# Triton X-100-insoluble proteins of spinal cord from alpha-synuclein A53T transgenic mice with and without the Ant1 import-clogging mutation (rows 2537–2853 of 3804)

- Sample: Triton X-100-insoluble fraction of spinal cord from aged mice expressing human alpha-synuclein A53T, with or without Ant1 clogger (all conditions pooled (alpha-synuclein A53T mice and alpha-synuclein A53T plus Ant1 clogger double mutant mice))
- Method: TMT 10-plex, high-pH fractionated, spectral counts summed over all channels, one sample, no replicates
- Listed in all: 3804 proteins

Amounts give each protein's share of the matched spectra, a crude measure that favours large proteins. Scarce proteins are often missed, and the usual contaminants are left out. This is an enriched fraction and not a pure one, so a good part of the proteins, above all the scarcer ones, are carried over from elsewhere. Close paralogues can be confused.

| gene name | abundance (ppm) | annotated in |
| --- | --- | --- |
| Pdap1 | 50 |  |
| Rsu1 | 50 |  |
| Scn1b | 50 | cell membrane and perikaryon |
| Phf5a | 50 | nucleus |
| Crnkl1 | 50 | nucleus |
| Ybx1 | 50 | cytoplasm and nucleus |
| Gng11 | 50 | cell membrane |
| Nudt2 | 50 |  |
| Snrpb | 50 | cytoplasm and cytosol |
| Serinc3 | 50 | cell membrane and Golgi |
| Mrps15 | 50 | mitochondrion |
| Akap8 | 50 | nucleus and nucleolus |
| Epm2aip1 | 50 | endoplasmic reticulum |
| Syn3 | 50 | cytoplasmic vesicle and secretory vesicle |
| Lrrfip1 | 50 | nucleus and cytoplasm |
| Nqo1 | 50 | cytoplasm and cytosol |
| Pcp4l1 | 50 |  |
| Kctd12 | 50 | presynaptic cell membrane and postsynaptic cell membrane |
| Txndc5 | 50 | endoplasmic reticulum |
| Mrpl9 | 50 | mitochondrion |
| Mrpl43 | 50 | mitochondrion |
| Epdr1 | 50 | lysosome and secreted |
| Emc3 | 50 | endoplasmic reticulum |
| Lrrc59 | 50 | microsome membrane and endoplasmic reticulum |
| Acy3 | 50 | apical cell membrane and cytoplasm |
| Ascc2 | 50 | nucleus |
| Zdhhc5 | 50 | cell membrane |
| Dgkz | 50 | nucleus and cytoplasm |
| L1cam | 50 | cell membrane and cell projection |
| Pik3r4 | 50 | late endosome and cytoplasmic vesicle |
| Mrpl58 | 50 | mitochondrion |
| Gpc5 | 50 | cell membrane and secreted |
| Shfl | 50 | cytoplasm and nucleus |
| Prune1 | 50 | cytoplasm and nucleus |
| Mrps10 | 50 | mitochondrion |
| Nmt1 | 50 | cytoplasm and cytosol |
| Elp2 | 50 | cytoplasm and nucleus |
| Enpep | 50 | cell membrane |
| Cacybp | 50 | nucleus and cytoplasm |
| Slc25a10 | 50 | mitochondrion |
| Lgals8 | 50 | cytoplasmic vesicle and cytoplasm |
| Oga | 50 | cytoplasm and nucleus |
| Trmu | 50 | mitochondrion |
| Mrps25 | 50 | mitochondrion |
| Hint2 | 50 | mitochondrion |
| Tomm34 | 50 | cytoplasm and mitochondrion |
| Rprd1b | 50 | nucleus |
| Rab9b | 50 | cell membrane and cytoplasmic vesicle |
| Hint3 | 50 | cytoplasm and nucleus |
| Pccb | 50 | mitochondrion |
| Nrbp1 | 50 | cytoplasm and cell cortex |
| Acaa1a | 50 | peroxisome |
| Wdr45 | 50 | preautophagosomal structure and cytoplasm |
| Snx9 | 50 | cytoplasmic vesicle membrane and cell membrane |
| Ccdc9 | 50 |  |
| Gbp2 | 50 | cytoplasmic vesicle membrane and Golgi |
| Ubl3 | 50 | cell membrane |
| Pmfbp1 | 50 | cell projection and cilium |
| Pigo | 50 | endoplasmic reticulum |
| Ptbp2 | 50 | nucleus |
| Pnpla7 | 50 | endoplasmic reticulum and lipid droplet |
| Ythdc1 | 50 | nucleus |
| Ngp | 50 | secreted and cytoplasmic granule |
| Hsd17b10 | 50 | mitochondrion |
| Ralb | 50 | cell membrane and midbody |
| Sncb | 50 | cytoplasm |
| Dynll2 | 50 | cytoplasm and cytoskeleton |
| Gsr | 50 | mitochondrion and cytoplasm |
| Ptgds | 50 | rough endoplasmic reticulum and nucleus |
| Gng4 | 50 | cell membrane |
| Sf3b6 | 50 | nucleus |
| Ptprn | 50 | membrane and cytoplasmic vesicle |
| Atp5mk | 50 | mitochondrion |
| Cldnd1 | 50 | cell junction and tight junction |
| Nup85 | 50 | nucleus and nuclear pore complex |
| Wdr11 | 50 | cytoplasm and cytoskeleton |
| Pdxk | 50 | cytoplasm and cytosol |
| Puf60 | 50 | nucleus |
| Tamm41 | 50 | mitochondrion |
| Trappc10 | 50 | Golgi |
| Grm1 | 50 | cell membrane and postsynaptic cell membrane |
| Stim1 | 50 | cell membrane and endoplasmic reticulum |
| Nploc4 | 50 | cytoplasm and cytosol |
| Erp29 | 50 | endoplasmic reticulum and melanosome |
| Gfpt1 | 50 |  |
| Oat | 50 | mitochondrion |
| Mug1 | 50 | secreted |
| Apex1 | 50 | nucleus and nucleolus |
| Serpina1b | 50 | secreted |
| Fech | 50 | mitochondrion |
| Plg | 50 | secreted |
| Lsp1 | 50 | cell membrane |
| Prkar2a | 50 | cytoplasm and cell membrane |
| Ttll12 | 50 | cytoplasm and midbody |
| Snrpa | 50 | nucleus |
| Ago3 | 50 | cytoplasm and p-body |
| Nptx1 | 50 | secreted and cytoplasmic vesicle |
| Grsf1 | 50 | mitochondrion |
| Slc44a2 | 50 | cell membrane and mitochondrion |
| Naa25 | 50 | cytoplasm |
| Sgsm1 | 50 | Golgi and cytoplasm |
| Sgta | 50 | cytoplasm and nucleus |
| Rnf41 | 50 |  |
| Lnpk | 50 | endoplasmic reticulum |
| Mtmr10 | 50 |  |
| Dennd5a | 50 | Golgi |
| Exoc3 | 50 | cytoplasm and perinuclear region |
| mKIAA0024 | 50 |  |
| Ehbp1 | 50 | cytoplasm and membrane |
| Hectd1 | 50 |  |
| Nup62 | 50 | nucleus and nuclear pore complex |
| Zyx | 50 | cytoplasm and cytoskeleton |
| Csnk1a1 | 50 | cytoplasm and cytoskeleton |
| Heatr1 | 50 |  |
| Gas7 | 50 | cytoplasm |
| Rnf214 | 50 |  |
| Pigt | 50 | endoplasmic reticulum |
| Ccz1 | 50 | lysosome |
| Rbm28 | 50 | nucleus and nucleolus |
| Mios | 50 | lysosome |
| Amot | 50 | cell junction and tight junction |
| Pex5 | 50 | cytoplasm and cytosol |
| Naxd | 50 | mitochondrion |
| Msra | 50 | mitochondrion and cytoplasm |
| Itpa | 50 | cytoplasm |
| Hsd17b11 | 50 | endoplasmic reticulum and lipid droplet |
| Fn3k | 50 |  |
| Myo9b | 50 | cytoplasm and cell cortex |
| Nfs1 | 50 | mitochondrion |
| P2rx7 | 50 | cell membrane |
| Nucb1 | 50 | Golgi and cytoplasm |
| Pomgnt2 | 50 | endoplasmic reticulum |
| Ap3m1 | 50 | Golgi and cytoplasmic vesicle membrane |
| Lrrc8a | 50 | cell membrane and lysosome |
| Chl1 | 50 | cell membrane and secreted |
| Adgrl3 | 50 | cell membrane and postsynaptic cell membrane |
| Sbds | 50 | cytoplasm and nucleus |
| Snap23 | 50 | cell membrane and synapse |
| Myl3 | 50 |  |
| Abcf1 | 50 | cytoplasm and nucleus |
| Pak3 | 50 | cytoplasm |
| Snx2 | 50 | early endosome membrane and cell projection |
| Pam | 50 | cytoplasmic vesicle and secretory vesicle membrane |
| Prrc2a | 50 | cytoplasm and nucleus |
| Vps51 | 50 | Golgi and recycling endosome |
| Afg1l | 50 | mitochondrion |
| Ltn1 | 50 | cytoplasm and cytosol |
| Trim46 | 50 | cell projection and axon |
| Khsrp | 50 | nucleus and cytoplasm |
| Tdrp | 41 | nucleus and cytoplasm |
| Bcas3 | 41 | nucleus and cytoplasm |
| Slc38a2 | 41 | cell membrane |
| Mrpl48 | 41 | mitochondrion |
| Meak7 | 41 | membrane and cytoplasm |
| Ncbp2 | 41 | nucleus and cytoplasm |
| Bst2 | 41 | Golgi and cell membrane |
| Cavin3 | 41 | cytoplasm and cytosol |
| Magt1 | 41 | cell membrane and endoplasmic reticulum |
| Rgs7bp | 41 | nucleus and cytoplasm |
| Gadd45gip1 | 41 | mitochondrion and nucleus |
| Farsa | 41 | cytoplasm |
| Igbp1 | 41 | cytoplasm |
| Coq3 | 41 | mitochondrion |
| Slc9a7 | 41 | Golgi and recycling endosome membrane |
| Comtd1 | 41 | membrane |
| Jpt2 | 41 | cytoplasm and nucleus |
| Kank4 | 41 | cytoplasm |
| Tpd52 | 41 |  |
| Ewsr1 | 41 | nucleus and cytoplasm |
| Sbspon | 41 | secreted and extracellular space |
| Tmt1a | 41 |  |
| Fam171b | 41 | cytoplasmic granule and membrane |
| Fgf12 | 41 | nucleus |
| Arl1 | 41 | Golgi and membrane |
| Pin4 | 41 | nucleus and nucleolus |
| Tmem33 | 41 | endoplasmic reticulum and melanosome |
| Yipf5 | 41 | Golgi and cytoplasmic vesicle |
| Ssr1 | 41 | endoplasmic reticulum |
| Dnajc7 | 41 | cytoplasm and nucleus |
| Cert1 | 41 | cytoplasm and Golgi |
| Mycbp | 41 | cytoplasm and nucleus |
| Mesd | 41 | endoplasmic reticulum |
| Sphk2 | 41 | lysosome and cytoplasm |
| Apbb1 | 41 | cell membrane and cytoplasm |
| Pcbp3 | 41 | cytoplasm |
| Myl9 | 41 | cytoplasm and cytoskeleton |
| Pip4k2b | 41 | endoplasmic reticulum and cell membrane |
| Lyn | 41 | cell membrane and nucleus |
| Prkaa2 | 41 | cytoplasm and nucleus |
| Wasf1 | 41 | cytoplasm and cytoskeleton |
| Arxes1 | 41 | endoplasmic reticulum |
| Dctn5 | 41 | cytoplasm and cytoskeleton |
| Tmed7 | 41 |  |
| Gtpbp1 | 41 | cytoplasm |
| Pik3r2 | 41 |  |
| Dffa | 41 | cytoplasm |
| Cope | 41 | cytoplasm and Golgi |
| Igsf11 | 41 | cell membrane |
| Srp14 | 41 | cytoplasm |
| Mrps21 | 41 | mitochondrion |
| Ensa | 41 | cytoplasm |
| Dnajb12 | 41 | endoplasmic reticulum and nucleus |
| Comp | 41 | secreted and extracellular space |
| Slc38a3 | 41 | cell membrane and basolateral cell membrane |
| Wdr20 | 41 | cytoplasm and nucleus |
| Bcas2 | 41 | nucleus and nucleolus |
| Mrpl21 | 41 | mitochondrion |
| Jam2 | 41 | cell membrane and cell junction |
| Sdhc | 41 | mitochondrion |
| Rrs1 | 41 | nucleus and nucleolus |
| Cyb5b | 41 | mitochondrion |
| Q91WE4 | 41 | endoplasmic reticulum and lipid droplet |
| Mrpl50 | 41 | mitochondrion |
| Cerk | 41 | cytoplasm and cell membrane |
| Tmem65 | 41 | cell membrane and mitochondrion |
| Washc4 | 41 | early endosome |
| Nat8l | 41 | cytoplasm and microsome membrane |
| Aqp1 | 41 | cell membrane |
| Prkdc | 41 | nucleus and nucleolus |
| Sst | 41 | secreted |
| Cnbp | 41 | nucleus and cytoplasm |
| Ndufb1 | 41 | mitochondrion |
| S100a10 | 41 |  |
| Mt1 | 41 |  |
| Efnb3 | 41 | membrane |
| Tagln | 41 | cytoplasm |
| Snx3 | 41 | early endosome and cytoplasmic vesicle |
| Arf4 | 41 | Golgi and membrane |
| Araf | 41 |  |
| Ppp2r2d | 41 | cytoplasm |
| Rab30 | 41 | membrane and Golgi |
| Lims1 | 41 | cell junction and focal adhesion |
| Mcts1 | 41 | cytoplasm |
| Ndrg3 | 41 |  |
| Col18a1 | 41 | secreted and extracellular space |
| Pfkfb2 | 41 |  |
| Mthfd1l | 41 | mitochondrion |
| Smarca2 | 41 | nucleus |
| Mylk | 41 | cytoplasm and cell projection |
| Spock3 | 41 | secreted and extracellular space |
| Ap3m2 | 41 | Golgi and cytoplasmic vesicle membrane |
| Sh3kbp1 | 41 | cytoplasm and cytoskeleton |
| Cap2 | 41 | cell membrane |
| Timm9 | 41 | mitochondrion |
| Ggps1 | 41 | cytoplasm and perinuclear region |
| Hebp1 | 41 | cytoplasm |
| Gab1 | 41 |  |
| Nudt5 | 41 | nucleus |
| Srsf9 | 41 | nucleus |
| Tesc | 41 | nucleus and cytoplasm |
| Sh3glb1 | 41 | cytoplasm and Golgi |
| Skic8 | 41 | nucleus and cytoplasm |
| Haghl | 41 |  |
| Mms19 | 41 | nucleus and cytoplasm |
| Armc1 | 41 | cytoplasm and mitochondrion |
| Rtl8b | 41 |  |
| Emc4 | 41 | endoplasmic reticulum |
| Tomm40l | 41 | mitochondrion |
| Ist1 | 41 | cytoplasmic vesicle and cytoplasm |
| Trappc5 | 41 | Golgi and endoplasmic reticulum |
| Cdk5rap3 | 41 | endoplasmic reticulum and cytoplasm |
| Pdxdc1 | 41 |  |
| Map3k5 | 41 | cytoplasm and endoplasmic reticulum |
| Akt3 | 41 | nucleus and cytoplasm |
| Ppif | 41 | mitochondrion |
| Lrrc1 | 41 | cytoplasm and membrane |
| Me2 | 41 | mitochondrion |
| Grpel1 | 41 | mitochondrion |
| Mrpl16 | 41 | mitochondrion |
| Mrpl11 | 41 | mitochondrion |
| Slc25a46 | 41 | mitochondrion |
| Ctnnbl1 | 41 | nucleus |
| Tbc1d15 | 41 | cytoplasm |
| Mrpl13 | 41 | mitochondrion |
| Kctd4 | 41 |  |
| Prpf4 | 41 | nucleus |
| Cpsf1 | 41 | nucleus and nucleoplasm |
| Tm9sf3 | 41 | membrane |
| Stk4 | 41 | cytoplasm and nucleus |
| Adrm1 | 41 | cytoplasm and nucleus |
| Qki | 41 | cytoplasm and nucleus |
| Phf2 | 41 | nucleus and nucleolus |
| Lemd3 | 41 | nucleus |
| Nup160 | 41 | nucleus and nuclear pore complex |
| Mtmr1 | 41 | cell membrane and cytoplasm |
| Elavl4 | 41 | cytoplasm and perikaryon |
| Ndel1 | 41 | cytoplasm and cytoskeleton |
| Slc12a6 | 41 | cell membrane and basolateral cell membrane |
| Klc4 | 41 | cytoplasm and cytoskeleton |
| Gnal | 41 | cell membrane |
| Serpina3k | 41 | secreted |
| Ppp2r5a | 41 | cytoplasm and nucleus |
| Akap9 | 41 | Golgi and cytoplasm |
| Wdr77 | 41 | nucleus and cytoplasm |
| Sf3b5 | 41 | nucleus |
| Bmp2k | 41 | nucleus |
| Ogn | 41 | secreted and extracellular space |
| Prp4k | 41 | nucleus and chromosome |
| Srrm1 | 41 | nucleus |
| Pgap1 | 41 | endoplasmic reticulum |
| Eml4 | 41 | cytoplasm and cytoskeleton |
| Dop1b | 41 | early endosome membrane and Golgi |
| Ccdc177 | 41 |  |
| Rars2 | 41 | mitochondrion |
| Trappc9 | 41 | Golgi and endoplasmic reticulum |
| Hsdl2 | 41 | peroxisome and mitochondrion |
| Lypla1 | 41 | cytoplasm and cell membrane |
| Naca | 41 | cytoplasm and nucleus |
| Cdh10 | 41 | cell membrane |
| Mtpn | 41 | cytoplasm and nucleus |
| Zdhhc9 | 41 | endoplasmic reticulum and Golgi |
| Vps33b | 41 | late endosome membrane and lysosome |
| Cpt2 | 41 | mitochondrion |
| Lum | 41 | secreted and extracellular space |
| Sar1a | 41 | endoplasmic reticulum and Golgi |
| P0C913 | 41 |  |
| Scrg1 | 41 | secreted |